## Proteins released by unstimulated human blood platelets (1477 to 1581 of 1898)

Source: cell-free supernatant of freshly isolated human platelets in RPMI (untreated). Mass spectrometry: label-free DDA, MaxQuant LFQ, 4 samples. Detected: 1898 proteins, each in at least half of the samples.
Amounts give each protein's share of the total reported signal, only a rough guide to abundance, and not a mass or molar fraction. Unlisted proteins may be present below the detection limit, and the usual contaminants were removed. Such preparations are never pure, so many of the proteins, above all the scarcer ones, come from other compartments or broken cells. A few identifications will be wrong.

{"Symbol": "VPS25", "Accession": "Q9BRG1", "Name": "Vacuolar protein-sorting-associated protein 25", "Amount (ppm)": 6.9, "Detected in": "4/4", "Annotated in": "cytoplasm and endosome membrane"}
{"Symbol": "STUB1", "Accession": "Q9UNE7", "Name": "E3 ubiquitin-protein ligase CHIP", "Amount (ppm)": 6.9, "Detected in": "3/4", "Annotated in": "cytoplasm and nucleus"}
{"Symbol": "CD44", "Accession": "P16070", "Name": "CD44 antigen", "Amount (ppm)": 6.9, "Detected in": "2/4", "Annotated in": "cell membrane and cell projection"}
{"Symbol": "RAB4B", "Accession": "P61018", "Name": "Ras-related protein Rab-4B", "Amount (ppm)": 6.9, "Detected in": "3/4", "Annotated in": "cell membrane and early endosome membrane"}
{"Symbol": "SPCS2", "Accession": "Q15005", "Name": "Signal peptidase complex subunit 2", "Amount (ppm)": 6.8, "Detected in": "3/4", "Annotated in": "endoplasmic reticulum"}
{"Symbol": "S100A11", "Accession": "P31949", "Name": "Protein S100-A11", "Amount (ppm)": 6.8, "Detected in": "2/4", "Annotated in": "cytoplasm and nucleus"}
{"Symbol": "ARHGEF1", "Accession": "Q92888", "Name": "Rho guanine nucleotide exchange factor 1", "Amount (ppm)": 6.8, "Detected in": "3/4", "Annotated in": "cytoplasm and membrane"}
{"Symbol": "OGDH", "Accession": "Q02218", "Name": "2-oxoglutarate dehydrogenase complex component E1", "Amount (ppm)": 6.8, "Detected in": "3/4", "Annotated in": "mitochondrion and nucleus"}
{"Symbol": "TMEM43", "Accession": "Q9BTV4", "Name": "Transmembrane protein 43", "Amount (ppm)": 6.8, "Detected in": "3/4", "Annotated in": "endoplasmic reticulum and nucleus"}
{"Symbol": "PFDN2", "Accession": "A1A4P5", "Name": "Prefoldin subunit 2", "Amount (ppm)": 6.8, "Detected in": "4/4", "Annotated in": "nucleus and cytoplasm"}
{"Symbol": "GLUL", "Accession": "P15104", "Name": "Glutamine synthetase", "Amount (ppm)": 6.8, "Detected in": "3/4", "Annotated in": "cytoplasm and cytosol"}
{"Symbol": "TASOR2", "Accession": "Q5VWN6", "Name": "Protein TASOR 2", "Amount (ppm)": 6.7, "Detected in": "2/4", "Annotated in": ""}
{"Symbol": "BANF1", "Accession": "O75531", "Name": "Barrier-to-autointegration factor", "Amount (ppm)": 6.7, "Detected in": "4/4", "Annotated in": "nucleus and chromosome"}
{"Symbol": "TMX3", "Accession": "Q96JJ7", "Name": "Protein disulfide-isomerase TMX3", "Amount (ppm)": 6.7, "Detected in": "3/4", "Annotated in": "endoplasmic reticulum"}
{"Symbol": "PSMD8", "Accession": "P48556", "Name": "26S proteasome non-ATPase regulatory subunit 8", "Amount (ppm)": 6.7, "Detected in": "4/4", "Annotated in": ""}
{"Symbol": "DCUN1D1", "Accession": "Q96GG9", "Name": "DCN1-like protein 1", "Amount (ppm)": 6.6, "Detected in": "2/4", "Annotated in": "nucleus and cytoplasm"}
{"Symbol": "RAB4A", "Accession": "Q2TBH7", "Name": "Ras-related protein Rab-4A", "Amount (ppm)": 6.6, "Detected in": "2/4", "Annotated in": "membrane and cytoplasm"}
{"Symbol": "ARSA", "Accession": "P15289", "Name": "Arylsulfatase A", "Amount (ppm)": 6.6, "Detected in": "2/4", "Annotated in": "endoplasmic reticulum and lysosome"}
{"Symbol": "ARFGEF1", "Accession": "Q9Y6D6", "Name": "Brefeldin A-inhibited guanine nucleotide-exchange protein 1", "Amount (ppm)": 6.6, "Detected in": "3/4", "Annotated in": "cytoplasm and perinuclear region"}
{"Symbol": "GCN1", "Accession": "Q92616", "Name": "Stalled ribosome sensor GCN1", "Amount (ppm)": 6.6, "Detected in": "2/4", "Annotated in": "cytoplasm"}
{"Symbol": "SSR4", "Accession": "P51571", "Name": "Translocon-associated protein subunit delta", "Amount (ppm)": 6.6, "Detected in": "2/4", "Annotated in": "endoplasmic reticulum"}
{"Symbol": "REXO2", "Accession": "Q9Y3B8", "Name": "Oligoribonuclease, mitochondrial", "Amount (ppm)": 6.6, "Detected in": "3/4", "Annotated in": "mitochondrion and cytoplasm"}
{"Symbol": "SF3B1", "Accession": "O75533", "Name": "Splicing factor 3B subunit 1", "Amount (ppm)": 6.6, "Detected in": "3/4", "Annotated in": "nucleus"}
{"Symbol": "PDGFC", "Accession": "Q9NRA1", "Name": "Platelet-derived growth factor C", "Amount (ppm)": 6.6, "Detected in": "4/4", "Annotated in": "cytoplasm and cytosol"}
{"Symbol": "UQCRH", "Accession": "P07919", "Name": "Cytochrome b-c1 complex subunit 6, mitochondrial", "Amount (ppm)": 6.6, "Detected in": "2/4", "Annotated in": "mitochondrion"}
{"Symbol": "SUPT16H", "Accession": "Q9Y5B9", "Name": "FACT complex subunit SPT16", "Amount (ppm)": 6.5, "Detected in": "3/4", "Annotated in": "nucleus and chromosome"}
{"Symbol": "REEP5", "Accession": "Q00765", "Name": "Receptor expression-enhancing protein 5", "Amount (ppm)": 6.5, "Detected in": "2/4", "Annotated in": "endoplasmic reticulum and sarcoplasmic reticulum membrane"}
{"Symbol": "PAIP1", "Accession": "Q9H074", "Name": "Polyadenylate-binding protein-interacting protein 1", "Amount (ppm)": 6.5, "Detected in": "4/4", "Annotated in": "cytoplasm"}
{"Symbol": "NEDD8", "Accession": "P61282", "Name": "Ubiquitin-like protein NEDD8", "Amount (ppm)": 6.5, "Detected in": "3/4", "Annotated in": "nucleus"}
{"Symbol": "ELAVL1", "Accession": "Q15717", "Name": "ELAV-like protein 1", "Amount (ppm)": 6.5, "Detected in": "2/4", "Annotated in": "cytoplasm and nucleus"}
{"Symbol": "ARF6", "Accession": "P62330", "Name": "ADP-ribosylation factor 6", "Amount (ppm)": 6.4, "Detected in": "3/4", "Annotated in": "cytoplasm and cytosol"}
{"Symbol": "LTBP4", "Accession": "Q8N2S1", "Name": "Latent-transforming growth factor beta-binding protein 4", "Amount (ppm)": 6.4, "Detected in": "2/4", "Annotated in": "secreted and extracellular space"}
{"Symbol": "GNAS", "Accession": "P63092", "Name": "Guanine nucleotide-binding protein G(s) subunit alpha isoforms short", "Amount (ppm)": 6.3, "Detected in": "4/4", "Annotated in": "cell membrane"}
{"Symbol": "AIMP1", "Accession": "Q12904", "Name": "Aminoacyl tRNA synthase complex-interacting multifunctional protein 1", "Amount (ppm)": 6.3, "Detected in": "4/4", "Annotated in": "nucleus and cytoplasm"}
{"Symbol": "TSNAX", "Accession": "Q99598", "Name": "Translin-associated protein X", "Amount (ppm)": 6.3, "Detected in": "2/4", "Annotated in": "cytoplasm and perinuclear region"}
{"Symbol": "COX5A", "Accession": "P20674", "Name": "Cytochrome c oxidase subunit 5A, mitochondrial", "Amount (ppm)": 6.3, "Detected in": "2/4", "Annotated in": "mitochondrion"}
{"Symbol": "C1orf198", "Accession": "Q9H425", "Name": "Uncharacterized protein C1orf198", "Amount (ppm)": 6.3, "Detected in": "2/4", "Annotated in": "cytoplasm"}
{"Symbol": "NANS", "Accession": "Q9NR45", "Name": "N-acetylneuraminate-9-phosphate synthase", "Amount (ppm)": 6.2, "Detected in": "4/4", "Annotated in": ""}
{"Symbol": "SMC1A", "Accession": "Q14683", "Name": "Structural maintenance of chromosomes protein 1A", "Amount (ppm)": 6.2, "Detected in": "2/4", "Annotated in": "nucleus and chromosome"}
{"Symbol": "GNB5", "Accession": "H0YNW7", "Name": "G protein subunit beta 5", "Amount (ppm)": 6.2, "Detected in": "4/4", "Annotated in": ""}
{"Symbol": "PRPSAP2", "Accession": "O60256", "Name": "Phosphoribosyl pyrophosphate synthase-associated protein 2", "Amount (ppm)": 6.2, "Detected in": "2/4", "Annotated in": ""}
{"Symbol": "PLPBP", "Accession": "O94903", "Name": "Pyridoxal phosphate homeostasis protein", "Amount (ppm)": 6.2, "Detected in": "4/4", "Annotated in": ""}
{"Symbol": "LGALS3", "Accession": "P17931", "Name": "Galectin-3", "Amount (ppm)": 6.2, "Detected in": "2/4", "Annotated in": "cytoplasm and nucleus"}
{"Symbol": "CLIP1", "Accession": "P30622", "Name": "CAP-Gly domain-containing linker protein 1", "Amount (ppm)": 6.2, "Detected in": "3/4", "Annotated in": "cytoplasm and cytoskeleton"}
{"Symbol": "HNRNPA0", "Accession": "Q13151", "Name": "Heterogeneous nuclear ribonucleoprotein A0", "Amount (ppm)": 6.1, "Detected in": "3/4", "Annotated in": "nucleus"}
{"Symbol": "ENOPH1", "Accession": "Q9UHY7", "Name": "Enolase-phosphatase E1", "Amount (ppm)": 6.1, "Detected in": "3/4", "Annotated in": "cytoplasm and nucleus"}
{"Symbol": "ELMO1", "Accession": "Q92556", "Name": "Engulfment and cell motility protein 1", "Amount (ppm)": 6.1, "Detected in": "3/4", "Annotated in": "cytoplasm and cell membrane"}
{"Symbol": "FAM114A2", "Accession": "Q9NRY5", "Name": "Protein FAM114A2", "Amount (ppm)": 6.1, "Detected in": "3/4", "Annotated in": ""}
{"Symbol": "SCPEP1", "Accession": "Q9HB40", "Name": "Retinoid-inducible serine carboxypeptidase", "Amount (ppm)": 6.1, "Detected in": "3/4", "Annotated in": "secreted"}
{"Symbol": "SRSF9", "Accession": "Q13242", "Name": "Serine/arginine-rich splicing factor 9", "Amount (ppm)": 6.1, "Detected in": "2/4", "Annotated in": "nucleus"}
{"Symbol": "NRAS/HRAS", "Accession": "P01111", "Name": "GTPase NRas", "Amount (ppm)": 6, "Detected in": "2/4", "Annotated in": "cell membrane and Golgi"}
{"Symbol": "MCM4", "Accession": "P33991", "Name": "DNA replication licensing factor MCM4", "Amount (ppm)": 6, "Detected in": "4/4", "Annotated in": "nucleus and chromosome"}
{"Symbol": "CHCHD4", "Accession": "Q8N4Q1", "Name": "Mitochondrial intermembrane space import and assembly protein 40", "Amount (ppm)": 5.9, "Detected in": "2/4", "Annotated in": "mitochondrion"}
{"Symbol": "MAN2A2", "Accession": "P49641", "Name": "Alpha-mannosidase 2x", "Amount (ppm)": 5.9, "Detected in": "4/4", "Annotated in": "Golgi"}
{"Symbol": "CSNK2A1/CSNK2A3", "Accession": "P68400", "Name": "Casein kinase II subunit alpha", "Amount (ppm)": 5.9, "Detected in": "4/4", "Annotated in": "nucleus"}
{"Symbol": "ACSL4", "Accession": "O60488", "Name": "Long-chain-fatty-acid--CoA ligase 4", "Amount (ppm)": 5.9, "Detected in": "3/4", "Annotated in": "mitochondrion and peroxisome"}
{"Symbol": "EIF3I", "Accession": "Q13347", "Name": "Eukaryotic translation initiation factor 3 subunit I", "Amount (ppm)": 5.9, "Detected in": "4/4", "Annotated in": "cytoplasm"}
{"Symbol": "SDF2L1", "Accession": "Q9HCN8", "Name": "Stromal cell-derived factor 2-like protein 1", "Amount (ppm)": 5.9, "Detected in": "3/4", "Annotated in": "endoplasmic reticulum"}
{"Symbol": "FAF1", "Accession": "Q9UNN5", "Name": "FAS-associated factor 1", "Amount (ppm)": 5.8, "Detected in": "4/4", "Annotated in": "nucleus"}
{"Symbol": "RUVBL1", "Accession": "Q9Y265", "Name": "RuvB-like 1", "Amount (ppm)": 5.8, "Detected in": "4/4", "Annotated in": "nucleus and nucleoplasm"}
{"Symbol": "SNRPA1", "Accession": "P09661", "Name": "U2 small nuclear ribonucleoprotein A'", "Amount (ppm)": 5.8, "Detected in": "2/4", "Annotated in": "nucleus"}
{"Symbol": "DENND3", "Accession": "A2RUS2", "Name": "DENN domain-containing protein 3", "Amount (ppm)": 5.8, "Detected in": "3/4", "Annotated in": "cytoplasm"}
{"Symbol": "GIPC3", "Accession": "Q8TF64", "Name": "PDZ domain-containing protein GIPC3", "Amount (ppm)": 5.7, "Detected in": "2/4", "Annotated in": ""}
{"Symbol": "RBMX", "Accession": "P38159", "Name": "RNA-binding motif protein, X chromosome", "Amount (ppm)": 5.7, "Detected in": "2/4", "Annotated in": "nucleus"}
{"Symbol": "SMTN", "Accession": "P53814", "Name": "Smoothelin", "Amount (ppm)": 5.7, "Detected in": "2/4", "Annotated in": "cytoplasm and cytoskeleton"}
{"Symbol": "DDX1", "Accession": "Q92499", "Name": "ATP-dependent RNA helicase DDX1", "Amount (ppm)": 5.7, "Detected in": "3/4", "Annotated in": "nucleus and cytoplasm"}
{"Symbol": "NCL", "Accession": "P19338", "Name": "Nucleolin", "Amount (ppm)": 5.7, "Detected in": "3/4", "Annotated in": "nucleus and nucleolus"}
{"Symbol": "GYS1", "Accession": "P13807", "Name": "Glycogen [starch] synthase, muscle", "Amount (ppm)": 5.6, "Detected in": "4/4", "Annotated in": ""}
{"Symbol": "DUSP23", "Accession": "Q9BVJ7", "Name": "Dual specificity protein phosphatase 23", "Amount (ppm)": 5.6, "Detected in": "3/4", "Annotated in": "cytoplasm and cytosol"}
{"Symbol": "AHNAK", "Accession": "Q09666", "Name": "Neuroblast differentiation-associated protein AHNAK", "Amount (ppm)": 5.6, "Detected in": "4/4", "Annotated in": "nucleus"}
{"Symbol": "EEF1E1", "Accession": "O43324", "Name": "Eukaryotic translation elongation factor 1 epsilon-1", "Amount (ppm)": 5.6, "Detected in": "4/4", "Annotated in": "cytoplasm and cytosol"}
{"Symbol": "SSB", "Accession": "P05455", "Name": "Lupus La protein", "Amount (ppm)": 5.5, "Detected in": "3/4", "Annotated in": "nucleus"}
{"Symbol": "SRRM2", "Accession": "Q9UQ35", "Name": "Serine/arginine repetitive matrix protein 2", "Amount (ppm)": 5.5, "Detected in": "3/4", "Annotated in": "nucleus"}
{"Symbol": "TFG", "Accession": "Q92734", "Name": "Protein TFG", "Amount (ppm)": 5.5, "Detected in": "2/4", "Annotated in": "endoplasmic reticulum"}
{"Symbol": "COPS6", "Accession": "Q7L5N1", "Name": "COP9 signalosome complex subunit 6", "Amount (ppm)": 5.5, "Detected in": "2/4", "Annotated in": "nucleus and cytoplasm"}
{"Symbol": "IQGAP1", "Accession": "P46940", "Name": "Ras GTPase-activating-like protein IQGAP1", "Amount (ppm)": 5.5, "Detected in": "4/4", "Annotated in": "cell membrane and nucleus"}
{"Symbol": "GNAI3", "Accession": "P08754", "Name": "Guanine nucleotide-binding protein G(i) subunit alpha-3", "Amount (ppm)": 5.5, "Detected in": "2/4", "Annotated in": "cytoplasm and cell membrane"}
{"Symbol": "PFDN6", "Accession": "Q17Q89", "Name": "Prefoldin subunit 6", "Amount (ppm)": 5.5, "Detected in": "4/4", "Annotated in": ""}
{"Symbol": "CHMP1A", "Accession": "Q9HD42", "Name": "Charged multivesicular body protein 1a", "Amount (ppm)": 5.5, "Detected in": "3/4", "Annotated in": "cytoplasm and endosome membrane"}
{"Symbol": "ATP1B3", "Accession": "P54709", "Name": "Sodium/potassium-transporting ATPase subunit beta-3", "Amount (ppm)": 5.5, "Detected in": "4/4", "Annotated in": "apical cell membrane and basolateral cell membrane"}
{"Symbol": "CAD", "Accession": "P27708", "Name": "Multifunctional protein CAD", "Amount (ppm)": 5.4, "Detected in": "4/4", "Annotated in": "cytoplasm and nucleus"}
{"Symbol": "SRP68", "Accession": "Q9UHB9", "Name": "Signal recognition particle subunit SRP68", "Amount (ppm)": 5.4, "Detected in": "2/4", "Annotated in": "cytoplasm and nucleus"}
{"Symbol": "EDC4", "Accession": "Q6P2E9", "Name": "Enhancer of mRNA-decapping protein 4", "Amount (ppm)": 5.4, "Detected in": "2/4", "Annotated in": "cytoplasm and p-body"}
{"Symbol": "FHL3", "Accession": "Q13643", "Name": "Four and a half LIM domains protein 3", "Amount (ppm)": 5.4, "Detected in": "3/4", "Annotated in": "nucleus and cytoplasm"}
{"Symbol": "GLS", "Accession": "O94925", "Name": "Glutaminase kidney isoform, mitochondrial", "Amount (ppm)": 5.4, "Detected in": "3/4", "Annotated in": "mitochondrion and cytoplasm"}
{"Symbol": "BPNT2", "Accession": "Q9NX62", "Name": "Golgi-resident adenosine 3',5'-bisphosphate 3'-phosphatase", "Amount (ppm)": 5.3, "Detected in": "4/4", "Annotated in": "Golgi"}
{"Symbol": "ECI1", "Accession": "P42126", "Name": "Enoyl-CoA delta isomerase 1, mitochondrial", "Amount (ppm)": 5.3, "Detected in": "2/4", "Annotated in": "mitochondrion"}
{"Symbol": "GNB4", "Accession": "Q9HAV0", "Name": "Guanine nucleotide-binding protein subunit beta-4", "Amount (ppm)": 5.3, "Detected in": "2/4", "Annotated in": ""}
{"Symbol": "NMT1", "Accession": "P30419", "Name": "Glycylpeptide N-tetradecanoyltransferase 1", "Amount (ppm)": 5.3, "Detected in": "4/4", "Annotated in": "cytoplasm and cytosol"}
{"Symbol": "CIRBP", "Accession": "Q14011", "Name": "Cold-inducible RNA-binding protein", "Amount (ppm)": 5.3, "Detected in": "4/4", "Annotated in": "nucleus and nucleoplasm"}
{"Symbol": "CTPS1", "Accession": "P17812", "Name": "CTP synthase 1", "Amount (ppm)": 5.2, "Detected in": "3/4", "Annotated in": "cytoplasm and cytosol"}
{"Symbol": "IGLV2-18", "Accession": "A0A075B6J9", "Name": "Immunoglobulin lambda variable 2-18", "Amount (ppm)": 5.2, "Detected in": "2/4", "Annotated in": "secreted and cell membrane"}
{"Symbol": "HMBS", "Accession": "P08397", "Name": "Porphobilinogen deaminase", "Amount (ppm)": 5.2, "Detected in": "2/4", "Annotated in": "cytoplasm and cytosol"}
{"Symbol": "ARHGAP10", "Accession": "A1A4S6", "Name": "Rho GTPase-activating protein 10", "Amount (ppm)": 5.2, "Detected in": "3/4", "Annotated in": "cytoplasm and perinuclear region"}
{"Symbol": "SETD7", "Accession": "Q8WTS6", "Name": "Histone-lysine N-methyltransferase SETD7", "Amount (ppm)": 5.2, "Detected in": "3/4", "Annotated in": "nucleus and chromosome"}
{"Symbol": "LSM6", "Accession": "P62312", "Name": "U6 snRNA-associated Sm-like protein LSm6", "Amount (ppm)": 5.2, "Detected in": "2/4", "Annotated in": "cytoplasm and nucleus"}
{"Symbol": "IDE", "Accession": "P14735", "Name": "Insulin-degrading enzyme", "Amount (ppm)": 5.2, "Detected in": "4/4", "Annotated in": "cytoplasm and cytosol"}
{"Symbol": "WDR26", "Accession": "Q9H7D7", "Name": "WD repeat-containing protein 26", "Amount (ppm)": 5.1, "Detected in": "4/4", "Annotated in": "cytoplasm and nucleus"}
{"Symbol": "MEMO1", "Accession": "Q9Y316", "Name": "Protein MEMO1", "Amount (ppm)": 5.1, "Detected in": "2/4", "Annotated in": ""}
{"Symbol": "MYADM", "Accession": "Q96S97", "Name": "Myeloid-associated differentiation marker", "Amount (ppm)": 5.1, "Detected in": "2/4", "Annotated in": "membrane"}
{"Symbol": "IKBKG", "Accession": "Q9Y6K9", "Name": "NF-kappa-B essential modulator", "Amount (ppm)": 5.1, "Detected in": "3/4", "Annotated in": "cytoplasm and nucleus"}
{"Symbol": "RAP1A", "Accession": "P62834", "Name": "Ras-related protein Rap-1A", "Amount (ppm)": 5.1, "Detected in": "2/4", "Annotated in": "cell membrane and cytoplasm"}
{"Symbol": "SNX9", "Accession": "Q9Y5X1", "Name": "Sorting nexin-9", "Amount (ppm)": 5.1, "Detected in": "3/4", "Annotated in": "cytoplasmic vesicle membrane and cell membrane"}
{"Symbol": "SEMA7A", "Accession": "O75326", "Name": "Semaphorin-7A", "Amount (ppm)": 5.1, "Detected in": "3/4", "Annotated in": "cell membrane"}
{"Symbol": "G3BP2", "Accession": "Q9UN86", "Name": "Ras GTPase-activating protein-binding protein 2", "Amount (ppm)": 5.1, "Detected in": "3/4", "Annotated in": "cytoplasm and stress granule"}